**Chlorocebus sabaeus STRBP (Spermatid perinuclear RNA binding protein)**

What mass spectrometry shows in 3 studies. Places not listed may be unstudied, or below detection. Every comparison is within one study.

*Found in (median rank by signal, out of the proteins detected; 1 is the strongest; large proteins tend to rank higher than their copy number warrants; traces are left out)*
- COS-7 cells  #1900 of 7900 (1 study)
- Vero E6 cells  #2900 of 6100 (1 study)
- Vero E6 cells (Chlorocebus sabaeus with Severe acute respiratory syndrome coronavirus 2)  #2900 of 5300 (2 studies, 2900 to 3000)